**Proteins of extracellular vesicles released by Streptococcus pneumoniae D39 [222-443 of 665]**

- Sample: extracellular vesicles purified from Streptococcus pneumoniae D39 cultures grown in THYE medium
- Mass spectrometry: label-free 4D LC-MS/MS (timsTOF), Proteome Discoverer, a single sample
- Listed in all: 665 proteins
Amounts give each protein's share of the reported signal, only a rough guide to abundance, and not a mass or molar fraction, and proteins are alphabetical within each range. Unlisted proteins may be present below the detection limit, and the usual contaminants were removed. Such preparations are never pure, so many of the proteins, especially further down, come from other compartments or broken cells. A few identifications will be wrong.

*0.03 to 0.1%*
Gene	Description
acpP	Acyl carrier protein
cbpC	Choline binding protein C
cpoA	Glycosyl transferase CpoA
divIB	Cell division protein DivIB
dltD	Protein DltD
fabG	3-oxoacyl-[acyl-carrier-protein] reductase
fibB	Aminoacyltransferase FemA
galE-1	UDP-glucose 4-epimerase
hom	Homoserine dehydrogenase
lemA	LemA protein
macP	Penicillin-binding protein 2a activator MacP
murG	UDP-N-acetylglucosamine--N-acetylmuramyl-(pentapeptide) pyrophosphoryl-undecaprenol N-acetylglucosamine transferase
pcsB	Peptidoglycan hydrolase PcsB
pgk	Phosphoglycerate kinase
polA	DNA polymerase I
potA	Spermidine/putrescine import ATP-binding protein PotA
relA	GTP diphosphokinase
rplE	Large ribosomal subunit protein uL5
rplF	Large ribosomal subunit protein uL6
rplK	Large ribosomal subunit protein uL11
rplQ	Large ribosomal subunit protein bL17
rplR	Large ribosomal subunit protein uL18
rplX	Large ribosomal subunit protein uL24
rpoD	RNA polymerase sigma factor SigA
rpsI	Small ribosomal subunit protein uS9
rpsO	Small ribosomal subunit protein uS15
secE	Preprotein translocase, SecE subunit
secY	Protein translocase subunit SecY
sepF	Cell division protein SepF
SPD_0093	Membrane protein, putative
SPD_0098	Glycosyl transferase, group 2 family protein
SPD_0108	Amino acid ABC transporter, ATP-binding protein, putative
SPD_0159	Membrane protein putative
SPD_0310	UPF0371 protein SPD_0310
SPD_0481	Ribosomal protein L7A family protein
SPD_0886	Thioredoxin family protein
SPD_1037	Histidine triad protein
SPD_1212	SAM-dependent methyltransferase
SPD_1389	Transposase
SPD_1487	Phosphosugar-binding transcriptional regulator, putative
SPD_1585	ABC transporter, sugar-binding protein
SPD_1622	ABC transporter, ATP-binding/permease protein
SPD_1652	Iron-compound ABC transporter, iron-compound-binding protein
SPD_1717	Membrane protein, putative
SPD_1794	Cof family protein
SPD_1801	ABC transporter, ATP-binding protein
SPD_2022	ATP-dependent Clp protease, ATP-binding subunit
tgt	Queuine tRNA-ribosyltransferase
uvrA	UvrABC system protein A
vex2	ABC transporter, ATP-binding protein Vexp2
xseA	Exodeoxyribonuclease 7 large subunit

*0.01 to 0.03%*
Gene	Name
accD	Acetyl-coenzyme A carboxylase carboxyl transferase subunit beta
ackA	Acetate kinase
adcC	Zinc ABC transporter, ATP-binding protein
araT	Aminotransferase
aroB	3-dehydroquinate synthase
carB	Carbamoyl phosphate synthase large chain
cbpF	Choline binding protein F
ccrZ	Cell cycle regulator CcrZ
ciaH	Histidine kinase
dacA	Diadenylate cyclase
der	GTPase Der
dnaA	Chromosomal replication initiator protein DnaA
dnaX	DNA polymerase III subunit gamma/tau
ecfA1	Energy-coupling factor transporter ATP-binding protein EcfA1
era	GTPase Era
fabD	Malonyl CoA-acyl carrier protein transacylase
fabH	Beta-ketoacyl-[acyl-carrier-protein] synthase III
ftsY	Signal recognition particle receptor FtsY
gatA	Glutamyl-tRNA(Gln) amidotransferase subunit A
gdhA	Glutamate dehydrogenase
glmS	Glutamine--fructose-6-phosphate aminotransferase [isomerizing]
glyS	Glycine--tRNA ligase beta subunit
gnd	6-phosphogluconate dehydrogenase, decarboxylating
gpmA	2,3-bisphosphoglycerate-dependent phosphoglycerate mutase
gpsA	Glycerol-3-phosphate dehydrogenase [NAD(P)+]
gyrA	DNA gyrase subunit A
gyrB	DNA gyrase subunit B
hpt	Hypoxanthine phosphoribosyltransferase
hsdM	Site-specific DNA-methyltransferase (adenine-specific)
htpX	Protease HtpX homolog
infB	Translation initiation factor IF-2
infC	Translation initiation factor IF-3
kphB	RNA-binding protein KhpB
lepA	Elongation factor 4
licD1	Phosphotransferase LicD1
licD3	Phosphotransferase LicD3
ligA	DNA ligase
livG	Branched-chain amino acid ABC transporter, ATP-binding protein
malA	Maltodextrose utilization protein MalA
malP	Alpha-1,4 glucan phosphorylase
metK	S-adenosylmethionine synthase
mnmE	tRNA modification GTPase MnmE
murB	UDP-N-acetylenolpyruvoylglucosamine reductase
murE	UDP-N-acetylmuramoyl-L-alanyl-D-glutamate--L-lysine ligase
murM	Serine/alanine-adding enzyme MurM
mutS	DNA mismatch repair protein MutS
mvaS	Hydroxymethylglutaryl-CoA synthase
nrdE	Ribonucleoside-diphosphate reductase
obg	GTPase Obg
parC	DNA topoisomerase 4 subunit A
pck	Choline kinase
pepC	Aminopeptidase
pepO	Endopeptidase O
phpP	Protein phosphatase PhpP
phtE	Pneumococcal histidine triad protein E
prfC	Peptide chain release factor 3
pstS	Phosphate ABC transporter, phosphate-binding protein
ptsI	Phosphoenolpyruvate-protein phosphotransferase
purR	Pur operon repressor
pvaA	Pneumococcal vaccine antigen A
pyrH	Uridylate kinase
queA	S-adenosylmethionine:tRNA ribosyltransferase-isomerase
rlmH	Ribosomal RNA large subunit methyltransferase H
rocS	Regulator of chromosome segregation
rplC	Large ribosomal subunit protein uL3
rplN	Large ribosomal subunit protein uL14
rplO	Large ribosomal subunit protein uL15
rplT	Large ribosomal subunit protein bL20
rpmA	Large ribosomal subunit protein bL27
rpmC	Large ribosomal subunit protein uL29
rpoE	Probable DNA-directed RNA polymerase subunit delta
rpoZ	DNA-directed RNA polymerase subunit omega
rpsF	Small ribosomal subunit protein bS6
rpsK	Small ribosomal subunit protein uS11
rpsR	Small ribosomal subunit protein bS18
rpsS	Small ribosomal subunit protein uS19
rpsU	Small ribosomal subunit protein bS21
rsmA	Ribosomal RNA small subunit methyltransferase A
rsmG	Ribosomal RNA small subunit methyltransferase G
SPD_0090	ABC transporter, substrate-binding protein
SPD_0109	Amino acid ABC transporter, periplasmic amino acid-binding protein, putative
SPD_0175	Magnesium transporter, CorA family protein
SPD_0180	UPF0297 protein SPD_0180
SPD_0231	Transcriptional activator
SPD_0378	Enoyl-CoA hydratase/isomerase family protein
SPD_0430	Trk system potassium uptake protein TrkA
SPD_0490	Helicase
SPD_0502	PTS system, beta-glucosides-specific IIABC components
SPD_0572	Thioredoxin family protein
SPD_0587	Oxidoreductase, short chain dehydrogenase/reductase family protein
SPD_0635	Cation-transporting ATPase, E1-E2 family protein
SPD_0671	ABC transporter, ATP-binding protein
SPD_0684	Biotin transporter
SPD_0714	Ribose-5-phosphate isomerase
SPD_0719	Amino acid ABC transporter, permease protein
SPD_0742	Sugar ABC transporter, permease protein, putative
SPD_0751	Membrane protein, putative
SPD_0775	TBC1 domain family member 8B
SPD_0802	S1 RNA binding domain
SPD_0873	Glycosyl hydrolase 25 family protein
SPD_0918	Iron-compound ABC transporter, ATP-binding protein
SPD_0961	Glycosyl transferase, group 1
SPD_0979	Aminotransferase, class V
SPD_0995	Membrane protein, putative
SPD_1019	Ribosome biogenesis GTPase A
SPD_1072	Serine/threonine-protein kinase MRCK beta
SPD_1137	ABC transporter, ATP-binding protein
SPD_1200	Glycosyl transferase, group 1 family protein
SPD_1230	Phosphate transport system permease protein PstA
SPD_1241	Diacylglyceryl transferase
SPD_1258	Peptidase, U32 family protein
SPD_1290	Amino acid ABC transporter, permease protein
SPD_1332	Membrane protein, putative
SPD_1375	NADPH-dependent FMN reductase, putative
SPD_1408	Methyltranfer_dom domain-containing protein
SPD_1524	Transcriptional regulator, GntR family protein
SPD_1541	Membrane protein, putative
SPD_1562	Small conductance mechanosensitive ion channel (MscS) family protein
SPD_1575	Lipoprotein, putative
SPD_1620	Glycosyl transferase, putative
SPD_1793	Universal stress protein
SPD_1867	Membrane protein, putative
SPD_1900	ABC transporter, ATP-binding/permease protein
SPD_1927	Cation-transporting ATPase, E1-E2 family protein
SPD_2050	Helix-turn-helix domain-containing protein
sufB	FeS assembly protein SufB
sufD	FeS assembly protein SufD
tarJ	Ribulose-5-phosphate reductase
thrS	Threonine--tRNA ligase
tig	Trigger factor
tkt	Transketolase
treC	Alpha,alpha-phosphotrehalase
tsf	Elongation factor Ts
udk	Uridine kinase
vex3	ABC transporter, transmembrane protein Vexp3
ylmE	Pyridoxal phosphate homeostasis protein

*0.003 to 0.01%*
Gene	Description
accC	Biotin carboxylase
asnS	Asparagine--tRNA ligase
bipA	50S ribosomal subunit assembly factor BipA
clpX	ATP-dependent Clp protease ATP-binding subunit ClpX
cps2L	Glucose-1-phosphate thymidylyltransferase
cps2M	Cps2M
dnaJ	Chaperone protein DnaJ
glyA	Serine hydroxymethyltransferase
guaA	GMP synthase [glutamine-hydrolyzing]
metG	Methionine--tRNA ligase
mnmG	tRNA uridine 5-carboxymethylaminomethyl modification enzyme MnmG
murA1	UDP-N-acetylglucosamine 1-carboxyvinyltransferase
nusG	Transcription termination/antitermination protein NusG
pcp	Pyrrolidone-carboxylate peptidase
pdp	Pyrimidine-nucleoside phosphorylase
pncB	Nicotinate phosphoribosyltransferase
pnp	Polyribonucleotide nucleotidyltransferase
rplV	Large ribosomal subunit protein uL22
serS	Serine--tRNA ligase
SPD_0410	Spermidine synthase
SPD_0423	ROK family protein
SPD_0443	Na/Pi-cotransporter II-related protein
SPD_0668	Transcriptional regulator
SPD_0688	Efflux ABC transporter, permease protein
SPD_0741	Sugar ABC transporter, permease protein, putative
SPD_0776	Aminotransferase, class V
SPD_1014	IS630-Spn1, transposase Orf1
SPD_1121	Membrane protein, putative
SPD_1329	Amino acid ABC transporter, ATP-binding protein
SPD_1395	Putative gluconeogenesis factor
SPD_1518	Transcriptional activator, Rgg/GadR/MutR family protein
SPD_1660	dITP/XTP pyrophosphatase
SPD_1791	Aminotransferase, class I
trmB	tRNA (guanine-N(7)-)-methyltransferase
xth	Exodeoxyribonuclease III